== Protein abundance in human A549 lung adenocarcinoma cells under DMSO vehicle (1 to 469 of 7508) ==

A549 is a widely used human lung adenocarcinoma cell line. The cells were grown as ordinary two-dimensional cultures and exposed to 0.1% DMSO for 4 hours, the vehicle control in a study of BET-degrading PROTACs. Whole-cell protein extracts were digested and measured by label-free data-independent acquisition.

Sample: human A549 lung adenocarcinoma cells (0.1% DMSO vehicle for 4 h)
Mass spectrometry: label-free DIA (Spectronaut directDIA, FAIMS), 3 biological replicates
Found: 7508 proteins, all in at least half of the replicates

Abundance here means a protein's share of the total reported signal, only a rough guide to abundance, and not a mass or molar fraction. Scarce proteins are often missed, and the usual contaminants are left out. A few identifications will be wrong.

ALDH1A1 (Aldehyde dehydrogenase 1A1): 30000 ppm; H4C1 (Histone H4): 25000 ppm; KRT8 (Keratin, type II cytoskeletal 8): 18000 ppm; PKM (Pyruvate kinase PKM): 16000 ppm; EEF1A1 (Elongation factor 1-alpha 1): 14000 ppm; ANXA2 (Annexin A2): 12000 ppm; PPIA (Peptidyl-prolyl cis-trans isomerase A): 12000 ppm; ACTG1 (Actin, cytoplasmic 2): 9400 ppm; KRT18 (Keratin, type I cytoskeletal 18): 9400 ppm; VIM (Vimentin): 7400 ppm; H2BC17/H2BC3/H2BC21 (Histone H2B type 1-O): 7300 ppm; TUBB4B (Tubulin beta-4B chain): 7100 ppm; AKR1B10 (Aldo-keto reductase family 1 member B10): 6800 ppm; ANXA1 (Annexin A1): 6600 ppm; TUBA1B (Tubulin alpha-1B chain): 6400 ppm; LDHA (L-lactate dehydrogenase A chain): 6400 ppm.
HSP90AB1 (Heat shock protein HSP 90-beta): 6400 ppm; GAPDH (Glyceraldehyde-3-phosphate dehydrogenase): 5900 ppm; AKR1B1 (Aldo-keto reductase family 1 member B1): 5900 ppm; PFN1 (Profilin-1): 5800 ppm; HSP90B1 (Endoplasmin): 5700 ppm; AKR1C1 (Aldo-keto reductase family 1 member C1): 5500 ppm; PGK1 (Phosphoglycerate kinase 1): 5500 ppm; SLC25A5 (ADP/ATP translocase 2): 5400 ppm; PRDX1 (Peroxiredoxin-1): 5300 ppm; LDHB (L-lactate dehydrogenase B chain): 5100 ppm; ALDH2 (Aldehyde dehydrogenase, mitochondrial): 5000 ppm; NQO1 (NAD(P)H dehydrogenase [quinone] 1): 4700 ppm; NME2 (Nucleoside diphosphate kinase B): 4600 ppm; H1-3 (Histone H1.3): 4500 ppm; H2BC13 (Histone H2B type 1-L): 4400 ppm; ACTN1 (Alpha-actinin-1): 4000 ppm.
TXN (Thioredoxin): 3900 ppm; YWHAB (14-3-3 protein beta/alpha): 3800 ppm; HSP90AA1 (Heat shock protein HSP 90-alpha): 3800 ppm; HSPE1 (10 kDa heat shock protein, mitochondrial): 3700 ppm; EEF2 (Elongation factor 2): 3700 ppm; RPS18 (Small ribosomal subunit protein uS13): 3700 ppm; RPS9 (Small ribosomal subunit protein uS4): 3600 ppm; UGDH (UDP-glucose 6-dehydrogenase): 3400 ppm; HSPA5 (Endoplasmic reticulum chaperone BiP): 3400 ppm; G6PD (Glucose-6-phosphate 1-dehydrogenase): 3300 ppm; P4HB (Protein disulfide-isomerase): 3300 ppm; KRT7 (Keratin, type II cytoskeletal 7): 3300 ppm; HSPA1A/HSPA1B (Heat shock 70 kDa protein 1A): 3200 ppm; RPS16 (Small ribosomal subunit protein uS9): 3000 ppm; RAN (GTP-binding nuclear protein Ran): 3000 ppm; TPI1 (Triosephosphate isomerase): 3000 ppm.
UCHL1 (Ubiquitin carboxyl-terminal hydrolase isozyme L1): 3000 ppm; RPS25 (Small ribosomal subunit protein eS25): 2900 ppm; HSPB1 (Heat shock protein beta-1): 2900 ppm; PGD (6-phosphogluconate dehydrogenase, decarboxylating): 2800 ppm; LGALS1 (Galectin-1): 2700 ppm; ACTN4 (Alpha-actinin-4): 2700 ppm; INA (Alpha-internexin): 2600 ppm; EIF4A1 (Eukaryotic initiation factor 4A-I): 2500 ppm; HSPA8 (Heat shock cognate 71 kDa protein): 2500 ppm; ALDH3A1 (Aldehyde dehydrogenase, dimeric NADP-preferring): 2500 ppm; PPIB (Peptidyl-prolyl cis-trans isomerase B): 2500 ppm; RPL13 (Large ribosomal subunit protein eL13): 2400 ppm; HSP90B2P (Putative endoplasmin-like protein): 2400 ppm; FLNB (Filamin-B): 2400 ppm; TKT (Transketolase): 2300 ppm; TUBB (Tubulin beta chain): 2300 ppm.
TGM2 (Protein-glutamine gamma-glutamyltransferase 2): 2300 ppm; H3C1 (Histone H3.1): 2300 ppm; AKR1B15 (Aldo-keto reductase family 1 member B15): 2200 ppm; GPI (Glucose-6-phosphate isomerase): 2200 ppm; RPL7 (Large ribosomal subunit protein uL30): 2200 ppm; PDIA4 (Protein disulfide-isomerase A4): 2100 ppm; MIF (Macrophage migration inhibitory factor): 2100 ppm; TPM3 (Tropomyosin alpha-3 chain): 2100 ppm; ATP5F1A (ATP synthase F(1) complex subunit alpha, mitochondrial): 2100 ppm; KYNU (Kynureninase): 2000 ppm; AGR2 (Anterior gradient protein 2 homolog): 2000 ppm; RPL6 (Large ribosomal subunit protein eL6): 2000 ppm; NPM1 (Nucleophosmin): 2000 ppm; FLNA (Filamin-A): 2000 ppm; RPS3 (Small ribosomal subunit protein uS3): 1900 ppm; RPL27A (Large ribosomal subunit protein uL15): 1900 ppm.
RPL27 (Large ribosomal subunit protein eL27): 1900 ppm; VDAC1 (Non-selective voltage-gated ion channel VDAC1): 1900 ppm; EEF1D (Elongation factor 1-delta): 1900 ppm; RPL24 (Large ribosomal subunit protein eL24): 1800 ppm; PDIA3 (Protein disulfide-isomerase A3): 1800 ppm; LMNA (Prelamin-A/C): 1800 ppm; HNRNPA2B1 (Heterogeneous nuclear ribonucleoproteins A2/B1): 1800 ppm; CLTC (Clathrin heavy chain 1): 1800 ppm; RDX (Radixin): 1700 ppm; PTGES3 (Prostaglandin E synthase 3): 1700 ppm; NCL (Nucleolin): 1700 ppm; PABPC1 (Polyadenylate-binding protein 1): 1600 ppm; RPS15A (Small ribosomal subunit protein uS8): 1600 ppm; RPL10A (Large ribosomal subunit protein uL1): 1600 ppm; RPL15 (Large ribosomal subunit protein eL15): 1600 ppm; HNRNPC (Heterogeneous nuclear ribonucleoproteins C1/C2): 1600 ppm.
KRT19 (Keratin, type I cytoskeletal 19): 1600 ppm; ENO1 (Alpha-enolase): 1600 ppm; ATP5F1B (ATP synthase F(1) complex subunit beta, mitochondrial): 1600 ppm; RAB1A (Ras-related protein Rab-1A): 1600 ppm; SRSF3 (Serine/arginine-rich splicing factor 3): 1600 ppm; ANXA5 (Annexin A5): 1600 ppm; AHCY (Adenosylhomocysteinase): 1500 ppm; RPL4 (Large ribosomal subunit protein uL4): 1500 ppm; FUS (RNA-binding protein FUS): 1500 ppm; ANXA4 (Annexin A4): 1500 ppm; MDH2 (Malate dehydrogenase, mitochondrial): 1400 ppm; PRDX5 (Peroxiredoxin-5, mitochondrial): 1400 ppm; HNRNPU (Heterogeneous nuclear ribonucleoprotein U): 1400 ppm; EIF5A (Eukaryotic translation initiation factor 5A-1): 1400 ppm; CLIC1 (Chloride intracellular channel protein 1): 1400 ppm; RPS21 (Small ribosomal subunit protein eS21): 1400 ppm.
DDX5 (Probable ATP-dependent RNA helicase DDX5): 1300 ppm; RACK1 (Small ribosomal subunit protein RACK1): 1300 ppm; RPL36 (Large ribosomal subunit protein eL36): 1300 ppm; STIP1 (Stress-induced-phosphoprotein 1): 1300 ppm; EEF1B2 (Elongation factor 1-beta): 1300 ppm; RPS13 (Small ribosomal subunit protein uS15): 1300 ppm; YWHAZ (14-3-3 protein zeta/delta): 1300 ppm; VCP (Transitional endoplasmic reticulum ATPase): 1300 ppm; RPSA (Small ribosomal subunit protein uS2): 1300 ppm; RPS12 (Small ribosomal subunit protein eS12): 1300 ppm; SYNCRIP (Heterogeneous nuclear ribonucleoprotein Q): 1300 ppm; RPS19 (Small ribosomal subunit protein eS19): 1200 ppm; ALDOA (Fructose-bisphosphate aldolase A): 1200 ppm; LRRC59 (Leucine-rich repeat-containing protein 59): 1200 ppm; EEF1G (Elongation factor 1-gamma): 1200 ppm; VDAC2 (Non-selective voltage-gated ion channel VDAC2): 1200 ppm.
CALM1/CALM2/CALM3 (Calmodulin-1): 1100 ppm; FASN (Fatty acid synthase): 1100 ppm; RPS3A (Small ribosomal subunit protein eS1): 1100 ppm; CFL1 (Cofilin-1): 1100 ppm; RPL7A (Large ribosomal subunit protein eL8): 1100 ppm; HSPD1 (60 kDa heat shock protein, mitochondrial): 1100 ppm; AHNAK (Neuroblast differentiation-associated protein AHNAK): 1100 ppm; ETFA (Electron transfer flavoprotein subunit alpha, mitochondrial): 1100 ppm; RPL8 (Large ribosomal subunit protein uL2): 1100 ppm; PLEC (Plectin): 1100 ppm; MYH9 (Myosin-9): 1100 ppm; PLS3 (Plastin-3): 1100 ppm; RPL38 (Large ribosomal subunit protein eL38): 1100 ppm; RPS4X (Small ribosomal subunit protein eS4, X isoform): 1100 ppm; PRDX6 (Peroxiredoxin-6): 1100 ppm; AKR1C3 (Aldo-keto reductase family 1 member C3): 1100 ppm.
TUBB3 (Tubulin beta-3 chain): 1000 ppm; NAMPT (Nicotinamide phosphoribosyltransferase): 1000 ppm; CCT8 (T-complex protein 1 subunit theta): 1000 ppm; NNMT (Nicotinamide N-methyltransferase): 1000 ppm; RPS7 (Small ribosomal subunit protein eS7): 980 ppm; DDX3Y (ATP-dependent RNA helicase DDX3Y): 980 ppm; SND1 (Staphylococcal nuclease domain-containing protein 1): 980 ppm; S100A10 (Protein S100-A10): 970 ppm; RPS27A (Ubiquitin-ribosomal protein eS31 fusion protein): 970 ppm; XRCC6 (X-ray repair cross-complementing protein 6): 960 ppm; RPL22 (Large ribosomal subunit protein eL22): 960 ppm; DPYSL2 (Dihydropyrimidinase-related protein 2): 950 ppm; PHB2 (Prohibitin-2): 940 ppm; RPL18 (Large ribosomal subunit protein eL18): 930 ppm; PSMA4 (Proteasome subunit alpha type-4): 920 ppm; HSPA9 (Stress-70 protein, mitochondrial): 920 ppm.
TUBA4A (Tubulin alpha-4A chain): 920 ppm; PPA1 (Inorganic pyrophosphatase): 910 ppm; ITGB1 (Integrin beta-1): 910 ppm; PSME4 (Proteasome activator complex subunit 4): 900 ppm; YWHAE (14-3-3 protein epsilon): 890 ppm; SLC3A2 (Amino acid transporter heavy chain SLC3A2): 880 ppm; XRCC5 (X-ray repair cross-complementing protein 5): 870 ppm; RPLP0 (Large ribosomal subunit protein uL10): 870 ppm; GSTO1 (Glutathione S-transferase omega-1): 870 ppm; RPL11 (Large ribosomal subunit protein uL5): 860 ppm; RPN1 (Dolichyl-diphosphooligosaccharide--protein glycosyltransferase subunit 1): 860 ppm; PA2G4 (Proliferation-associated protein 2G4): 860 ppm; RAB11A (Ras-related protein Rab-11A): 860 ppm; RPS10 (Small ribosomal subunit protein eS10): 850 ppm; ACLY (ATP-citrate synthase): 840 ppm; CCT3 (T-complex protein 1 subunit gamma): 830 ppm.
PCNA (Proliferating cell nuclear antigen): 830 ppm; RPS11 (Small ribosomal subunit protein uS17): 830 ppm; RPS8 (Small ribosomal subunit protein eS8): 820 ppm; PSMA7 (Proteasome subunit alpha type-7): 820 ppm; MTHFD1 (C-1-tetrahydrofolate synthase, cytoplasmic): 810 ppm; RPL17 (Large ribosomal subunit protein uL22): 810 ppm; RPL9 (Large ribosomal subunit protein uL6): 810 ppm; TUFM (Elongation factor Tu, mitochondrial): 810 ppm; PTMS (Parathymosin): 780 ppm; VCL (Vinculin): 780 ppm; RPL5 (Large ribosomal subunit protein uL18): 780 ppm; TXNDC17 (Thioredoxin domain-containing protein 17): 770 ppm; ILF3 (Interleukin enhancer-binding factor 3): 770 ppm; SRSF7 (Serine/arginine-rich splicing factor 7): 770 ppm; ATIC (Bifunctional purine biosynthesis protein ATIC): 770 ppm; ANP32B (Acidic leucine-rich nuclear phosphoprotein 32 family member B): 760 ppm.
CCT6A (T-complex protein 1 subunit zeta): 760 ppm; HNRNPDL (Heterogeneous nuclear ribonucleoprotein D-like): 750 ppm; TPM2 (Tropomyosin beta chain): 750 ppm; DHX9 (ATP-dependent RNA helicase A): 750 ppm; RPL3 (Large ribosomal subunit protein uL3): 740 ppm; DSTN (Destrin): 740 ppm; UBE2N (Ubiquitin-conjugating enzyme E2 N): 730 ppm; ETFB (Electron transfer flavoprotein subunit beta): 730 ppm; SLC25A3 (Solute carrier family 25 member 3): 730 ppm; MACROH2A1 (Core histone macro-H2A.1): 730 ppm; RPL14 (Large ribosomal subunit protein eL14): 720 ppm; CSTB (Cystatin-B): 720 ppm; MSN (Moesin): 720 ppm; TAGLN2 (Transgelin-2): 710 ppm; CANX (Calnexin): 700 ppm; ERP29 (Endoplasmic reticulum resident protein 29): 700 ppm.
CALU (Calumenin): 690 ppm; CCT2 (T-complex protein 1 subunit beta): 690 ppm; SRSF1 (Serine/arginine-rich splicing factor 1): 680 ppm; RPS20 (Small ribosomal subunit protein uS10): 680 ppm; GDI2 (Rab GDP dissociation inhibitor beta): 680 ppm; UQCRC1 (Cytochrome b-c1 complex subunit 1, mitochondrial): 680 ppm; EZR (Ezrin): 670 ppm; IDH1 (Isocitrate dehydrogenase [NADP] cytoplasmic): 670 ppm; DDX39A (ATP-dependent RNA helicase DDX39A): 670 ppm; TRIM28 (Transcription intermediary factor 1-beta): 670 ppm; TCP1 (T-complex protein 1 subunit alpha): 670 ppm; HNRNPM (Heterogeneous nuclear ribonucleoprotein M): 660 ppm; GSTP1 (Glutathione S-transferase P): 660 ppm; HNRNPH1 (Heterogeneous nuclear ribonucleoprotein H): 650 ppm; BRD4 (Bromodomain-containing protein 4): 650 ppm; PRDX3 (Thioredoxin-dependent peroxide reductase, mitochondrial): 650 ppm.
ARF3 (ADP-ribosylation factor 3): 650 ppm; RPL30 (Large ribosomal subunit protein eL30): 640 ppm; DDX17 (Probable ATP-dependent RNA helicase DDX17): 640 ppm; YWHAG (14-3-3 protein gamma): 640 ppm; CAPZA2 (F-actin-capping protein subunit alpha-2): 640 ppm; MYL6 (Myosin light polypeptide 6): 630 ppm; PHB1 (Prohibitin 1): 630 ppm; SRSF6 (Serine/arginine-rich splicing factor 6): 630 ppm; RPL35A (Large ribosomal subunit protein eL33): 630 ppm; GANAB (Neutral alpha-glucosidase AB): 630 ppm; RAB7A (Ras-related protein Rab-7a): 630 ppm; CCT4 (T-complex protein 1 subunit delta): 630 ppm; SET (Protein SET): 620 ppm; H1-5 (Histone H1.5): 620 ppm; CAPN2 (Calpain-2 catalytic subunit): 620 ppm; TXNRD1 (Thioredoxin reductase 1, cytoplasmic): 620 ppm.
PDLIM1 (PDZ and LIM domain protein 1): 620 ppm; PCBP2 (Poly(rC)-binding protein 2): 620 ppm; FSCN1 (Fascin): 610 ppm; ISG15 (Ubiquitin-like protein ISG15): 610 ppm; EIF2S3 (Eukaryotic translation initiation factor 2 subunit 3): 600 ppm; CAPNS1 (Calpain small subunit 1): 590 ppm; HNRNPD (Heterogeneous nuclear ribonucleoprotein D0): 590 ppm; PSMA3 (Proteasome subunit alpha type-3): 580 ppm; ANP32A (Acidic leucine-rich nuclear phosphoprotein 32 family member A): 580 ppm; RPL10 (Large ribosomal subunit protein uL16): 580 ppm; IQGAP1 (Ras GTPase-activating-like protein IQGAP1): 580 ppm; CBR1 (Carbonyl reductase [NADPH] 1): 580 ppm; SQOR (Sulfide:quinone oxidoreductase, mitochondrial): 580 ppm; FKBP3 (Peptidyl-prolyl cis-trans isomerase FKBP3): 570 ppm; LGALS3 (Galectin-3): 570 ppm; TUBB2B (Tubulin beta-2B chain): 570 ppm.
DDOST (Dolichyl-diphosphooligosaccharide--protein glycosyltransferase 48 kDa subunit): 570 ppm; CCT5 (T-complex protein 1 subunit epsilon): 570 ppm; CTSD (Cathepsin D): 570 ppm; RAB5B (Ras-related protein Rab-5B): 560 ppm; PGAM1 (Phosphoglycerate mutase 1): 560 ppm; H2AC4/H2AC25/H2AC6 (Histone H2A type 1-B/E): 560 ppm; PPP2R1A (Serine/threonine-protein phosphatase 2A 65 kDa regulatory subunit A alpha isoform): 560 ppm; MDH1 (Malate dehydrogenase, cytoplasmic): 560 ppm; ECH1 (Delta(3,5)-Delta(2,4)-dienoyl-CoA isomerase, mitochondrial): 560 ppm; LRPPRC (Leucine-rich PPR motif-containing protein, mitochondrial): 560 ppm; WARS1 (Tryptophan--tRNA ligase, cytoplasmic): 560 ppm; HADHB (Trifunctional enzyme subunit beta, mitochondrial): 550 ppm; FKBP4 (Peptidyl-prolyl cis-trans isomerase FKBP4): 550 ppm; GLO1 (Lactoylglutathione lyase): 550 ppm; RBBP4 (Histone-binding protein RBBP4): 550 ppm; PYGB (Glycogen phosphorylase, brain form): 550 ppm.
TALDO1 (Transaldolase): 550 ppm; COPA (Coatomer subunit alpha): 550 ppm; PNP (Purine nucleoside phosphorylase): 540 ppm; PRKCSH (Glucosidase 2 subunit beta): 540 ppm; HSPH1 (Heat shock protein 105 kDa): 540 ppm; AHNAK2 (Protein AHNAK2): 540 ppm; RHOA (Transforming protein RhoA): 530 ppm; UBE2I (SUMO-conjugating enzyme UBC9): 530 ppm; PRKDC (DNA-dependent protein kinase catalytic subunit): 530 ppm; PFKP (ATP-dependent 6-phosphofructokinase, platelet type): 530 ppm; IDH2 (Isocitrate dehydrogenase [NADP], mitochondrial): 530 ppm; U2AF2 (Splicing factor U2AF 65 kDa subunit): 530 ppm; HNRNPK (Heterogeneous nuclear ribonucleoprotein K): 530 ppm; PSMA6 (Proteasome subunit alpha type-6): 530 ppm; CTSB (Cathepsin B): 520 ppm; ASPH (Aspartyl/asparaginyl beta-hydroxylase): 520 ppm.
KPNB1 (Importin subunit beta-1): 520 ppm; PDCD6IP (Programmed cell death 6-interacting protein): 520 ppm; PTGR1 (Prostaglandin reductase 1): 520 ppm; PARK7 (Parkinson disease protein 7): 520 ppm; DYNC1H1 (Cytoplasmic dynein 1 heavy chain 1): 520 ppm; CORO1C (Coronin-1C): 520 ppm; IMPDH2 (Inosine-5'-monophosphate dehydrogenase 2): 510 ppm; PSMB6 (Proteasome subunit beta type-6): 510 ppm; SPTBN1 (Spectrin beta chain, non-erythrocytic 1): 510 ppm; SPTAN1 (Spectrin alpha chain, non-erythrocytic 1): 500 ppm; EPHX1 (Epoxide hydrolase 1): 500 ppm; KHDRBS1 (KH domain-containing, RNA-binding, signal transduction-associated protein 1): 500 ppm; RPL12 (Large ribosomal subunit protein uL11): 500 ppm; GSR (Glutathione reductase, mitochondrial): 500 ppm; PTBP1 (Polypyrimidine tract-binding protein 1): 500 ppm; FUBP1 (Far upstream element-binding protein 1): 490 ppm.
DDX21 (Nucleolar RNA helicase 2): 490 ppm; RTN4 (Reticulon-4): 490 ppm; SRSF2 (Serine/arginine-rich splicing factor 2): 490 ppm; GOT2 (Aspartate aminotransferase, mitochondrial): 490 ppm; ANXA7 (Annexin A7): 490 ppm; RAC1 (Ras-related C3 botulinum toxin substrate 1): 490 ppm; GLOD4 (Glyoxalase domain-containing protein 4): 490 ppm; ATP2A2 (Sarcoplasmic/endoplasmic reticulum calcium ATPase 2): 490 ppm; PYGM (Glycogen phosphorylase, muscle form): 480 ppm; LTA4H (Leukotriene A-4 hydrolase): 480 ppm; NONO (Non-POU domain-containing octamer-binding protein): 470 ppm; RPS17 (Small ribosomal subunit protein eS17): 470 ppm; CS (Citrate synthase, mitochondrial): 470 ppm; UBE2V1 (Ubiquitin-conjugating enzyme E2 variant 1): 470 ppm; FBL (rRNA 2'-O-methyltransferase fibrillarin): 470 ppm; HNRNPA3 (Heterogeneous nuclear ribonucleoprotein A3): 470 ppm.
H2AZ1/H2AZ2 (Histone H2A.Z): 470 ppm; HADHA (Trifunctional enzyme subunit alpha, mitochondrial): 460 ppm; HARS1 (Histidine--tRNA ligase, cytoplasmic): 460 ppm; CLTCL1 (Clathrin heavy chain 2): 460 ppm; CAPN1 (Calpain-1 catalytic subunit): 460 ppm; SHMT2 (Serine hydroxymethyltransferase, mitochondrial): 460 ppm; COPB2 (Coatomer subunit beta'): 460 ppm; HSP90AB4P (Putative heat shock protein HSP 90-beta 4): 460 ppm; ARPC4 (Actin-related protein 2/3 complex subunit 4): 460 ppm; TPM4 (Tropomyosin alpha-4 chain): 460 ppm; KARS1 (Lysine--tRNA ligase): 450 ppm; MVP (Major vault protein): 450 ppm; ANXA11 (Annexin A11): 450 ppm; PSAT1 (Phosphoserine aminotransferase): 450 ppm; CALR (Calreticulin): 450 ppm; PSMC2 (26S proteasome regulatory subunit 7): 440 ppm.
HSD17B10 (3-hydroxyacyl-CoA dehydrogenase type-2): 440 ppm; CAPZB (F-actin-capping protein subunit beta): 440 ppm; HNRNPUL1 (Heterogeneous nuclear ribonucleoprotein U-like protein 1): 440 ppm; MAT2A (S-adenosylmethionine synthase isoform type-2): 440 ppm; KPNA2 (Importin subunit alpha-1): 440 ppm; NPEPPS (Puromycin-sensitive aminopeptidase): 440 ppm; PPP2CA (Serine/threonine-protein phosphatase 2A catalytic subunit alpha isoform): 440 ppm; RPS2 (Small ribosomal subunit protein uS5): 440 ppm; APMAP (Adipocyte plasma membrane-associated protein): 440 ppm; LAMP2 (Lysosome-associated membrane glycoprotein 2): 440 ppm; CCT7 (T-complex protein 1 subunit eta): 440 ppm; S100A4 (Protein S100-A4): 440 ppm; RSL1D1 (Ribosomal L1 domain-containing protein 1): 440 ppm; EPRS1 (Bifunctional glutamate/proline--tRNA ligase): 430 ppm; FABP5 (Fatty acid-binding protein 5): 430 ppm; RAP1B (Ras-related protein Rap-1b): 430 ppm.
RUVBL2 (RuvB-like 2): 430 ppm; PRDX4 (Peroxiredoxin-4): 430 ppm; HNRNPA1 (Heterogeneous nuclear ribonucleoprotein A1): 430 ppm; CSE1L (Exportin-2): 430 ppm; GLUD1 (Glutamate dehydrogenase 1, mitochondrial): 420 ppm; GLRX3 (Glutaredoxin-3): 420 ppm; TXNDC5 (Thioredoxin domain-containing protein 5): 420 ppm; COX4I1 (Cytochrome c oxidase subunit 4 isoform 1, mitochondrial): 420 ppm; G3BP1 (Ras GTPase-activating protein-binding protein 1): 420 ppm; APEX1 (DNA repair nuclease/redox regulator APEX1): 420 ppm; SFPQ (Splicing factor, proline- and glutamine-rich): 410 ppm; TPT1 (Translationally-controlled tumor protein): 410 ppm; RPL23A (Large ribosomal subunit protein uL23): 410 ppm; SEPTIN9 (Septin-9): 410 ppm; MT-CO2 (Cytochrome c oxidase subunit 2): 410 ppm; RNH1 (Ribonuclease inhibitor): 410 ppm.
TLN1 (Talin-1): 410 ppm; RPL35 (Large ribosomal subunit protein uL29): 410 ppm; TARS1 (Threonine--tRNA ligase 1, cytoplasmic): 410 ppm; MYOF (Myoferlin): 410 ppm; SOD2 (Superoxide dismutase [Mn], mitochondrial): 400 ppm; SERPINB1 (Leukocyte elastase inhibitor): 400 ppm; EIF4B (Eukaryotic translation initiation factor 4B): 400 ppm; EIF3C (Eukaryotic translation initiation factor 3 subunit C): 400 ppm; SNRPD3 (Small nuclear ribonucleoprotein Sm D3): 400 ppm; ATP5F1C (ATP synthase F(1) complex subunit gamma, mitochondrial): 400 ppm; PSME1 (Proteasome activator complex subunit 1): 400 ppm; ANXA3 (Annexin A3): 400 ppm; PSMA1 (Proteasome subunit alpha type-1): 400 ppm; PSMB2 (Proteasome subunit beta type-2): 400 ppm; VPS35 (Vacuolar protein sorting-associated protein 35): 390 ppm; EIF3L (Eukaryotic translation initiation factor 3 subunit L): 390 ppm.
PRMT1 (Protein arginine N-methyltransferase 1): 390 ppm; RAD23B (UV excision repair protein RAD23 homolog B): 390 ppm; IARS1 (Isoleucine--tRNA ligase, cytoplasmic): 390 ppm; EIF4A3 (Eukaryotic initiation factor 4A-III): 390 ppm; ATP5PD (ATP synthase peripheral stalk subunit d, mitochondrial): 390 ppm; CDC37 (Hsp90 co-chaperone Cdc37): 390 ppm; HNRNPH3 (Heterogeneous nuclear ribonucleoprotein H3): 380 ppm; PCBD1 (Pterin-4-alpha-carbinolamine dehydratase): 380 ppm; RARS1 (Arginine--tRNA ligase, cytoplasmic): 380 ppm; PGM1 (Phosphoglucomutase-1): 380 ppm; HYOU1 (Hypoxia up-regulated protein 1): 380 ppm; ACTR2 (Actin-related protein 2): 380 ppm; USP5 (Ubiquitin carboxyl-terminal hydrolase 5): 380 ppm; RPS28 (Small ribosomal subunit protein eS28): 380 ppm; BZW1 (eIF5-mimic protein 2): 380 ppm; ACADVL (Very long-chain specific acyl-CoA dehydrogenase, mitochondrial): 370 ppm.
ITGA3 (Integrin alpha-3): 370 ppm; SLC1A5 (Neutral amino acid transporter B(0)): 370 ppm; NEMF (Ribosome quality control complex subunit NEMF): 370 ppm; ACAT1 (Acetyl-CoA acetyltransferase, mitochondrial): 370 ppm; HSPA4 (Heat shock 70 kDa protein 4): 370 ppm; SNRPN (Small nuclear ribonucleoprotein-associated protein N): 370 ppm; SRM (Spermidine synthase): 370 ppm; NAP1L1 (Nucleosome assembly protein 1-like 1): 370 ppm; RRBP1 (Ribosome-binding protein 1): 370 ppm; PAFAH1B3 (Platelet-activating factor acetylhydrolase IB subunit alpha1): 360 ppm; PSMD2 (26S proteasome non-ATPase regulatory subunit 2): 360 ppm; PSMD13 (26S proteasome non-ATPase regulatory subunit 13): 360 ppm; TOP1 (DNA topoisomerase 1): 360 ppm; RCN1 (Reticulocalbin-1): 360 ppm; NOP2 (28S rRNA (cytosine(4447)-C(5))-methyltransferase): 360 ppm; GFPT2 (Glutamine--fructose-6-phosphate aminotransferase [isomerizing] 2): 360 ppm.
UBE2D3/UBE2D2 (Ubiquitin-conjugating enzyme E2 D3): 360 ppm; EFTUD2 (116 kDa U5 small nuclear ribonucleoprotein component): 360 ppm; ILF2 (Interleukin enhancer-binding factor 2): 360 ppm; PSMC1 (26S proteasome regulatory subunit 4): 360 ppm; DDX1 (ATP-dependent RNA helicase DDX1): 360 ppm; UBXN2A (UBX domain-containing protein 2A): 350 ppm; YWHAQ (14-3-3 protein theta): 350 ppm; GLS (Glutaminase kidney isoform, mitochondrial): 350 ppm; KIF20B (Kinesin-like protein KIF20B): 350 ppm; PSMB7 (Proteasome subunit beta type-7): 350 ppm; CYC1 (Cytochrome c1, heme protein, mitochondrial): 350 ppm; ETF1 (Eukaryotic peptide chain release factor subunit 1): 350 ppm; HNRNPR (Heterogeneous nuclear ribonucleoprotein R): 350 ppm; PSME3 (Proteasome activator complex subunit 3): 350 ppm; SLIRP (SRA stem-loop-interacting RNA-binding protein, mitochondrial): 350 ppm; SSR1 (Translocon-associated protein subunit alpha): 350 ppm.
IPO7 (Importin-7): 350 ppm; AK2 (Adenylate kinase 2, mitochondrial): 350 ppm; PDCD6 (Programmed cell death protein 6): 350 ppm; EIF3D (Eukaryotic translation initiation factor 3 subunit D): 340 ppm; GCN1 (Stalled ribosome sensor GCN1): 340 ppm; RPL13A (Large ribosomal subunit protein uL13): 340 ppm; CAVIN1 (Caveolae-associated protein 1): 340 ppm; TNPO1 (Transportin-1): 340 ppm; RTCB (RNA-splicing ligase RtcB homolog): 340 ppm; EIF2S1 (Eukaryotic translation initiation factor 2 subunit 1): 340 ppm; PSMC3 (26S proteasome regulatory subunit 6A): 340 ppm; EIF5 (Eukaryotic translation initiation factor 5): 340 ppm; TPD52L2 (Tumor protein D54): 340 ppm; LMAN2 (Vesicular integral-membrane protein VIP36): 340 ppm; OLA1 (Obg-like ATPase 1): 340 ppm; PPP1CA (Serine/threonine-protein phosphatase PP1-alpha catalytic subunit): 340 ppm.
GNAS (Guanine nucleotide-binding protein G(s) subunit alpha isoforms short): 340 ppm; GNL1 (Guanine nucleotide-binding protein-like 1): 340 ppm; ARHGDIA (Rho GDP-dissociation inhibitor 1): 340 ppm; RPS6 (Small ribosomal subunit protein eS6): 340 ppm; CKAP4 (Cytoskeleton-associated protein 4): 340 ppm; PEPD (Xaa-Pro dipeptidase): 340 ppm; SUB1 (Activated RNA polymerase II transcriptional coactivator p15): 340 ppm; CTNNA1 (Catenin alpha-1): 340 ppm; HPRT1 (Hypoxanthine-guanine phosphoribosyltransferase): 340 ppm; MYO1C (Unconventional myosin-Ic): 340 ppm; MYL9 (Myosin regulatory light polypeptide 9): 340 ppm; PGRMC1 (Membrane-associated progesterone receptor component 1): 340 ppm; PAICS (Bifunctional phosphoribosylaminoimidazole carboxylase/phosphoribosylaminoimidazole succinocarboxamide synthetase): 330 ppm; EIF3B (Eukaryotic translation initiation factor 3 subunit B): 330 ppm; BLVRB (Flavin reductase (NADPH)): 330 ppm; PAPSS2 (Bifunctional 3'-phosphoadenosine 5'-phosphosulfate synthase 2): 330 ppm.
CANT1 (Soluble calcium-activated nucleotidase 1): 330 ppm; STMN1 (Stathmin): 330 ppm; HKDC1 (Hexokinase HKDC1): 330 ppm; DNM1L (Dynamin-1-like protein): 330 ppm; PSMC5 (26S proteasome regulatory subunit 8): 330 ppm.

Alongside the usual glycolytic enzymes, histones, chaperones and keratins 8 and 18 of a simple epithelium, the detoxifying enzymes ALDH1A1, AKR1B10, AKR1B1, AKR1C1 and NQO1 rank among the most abundant proteins. This matches the strong antioxidant and aldehyde-detoxifying programme that A549 cells are known for. Vimentin is also prominent, as expected for this line.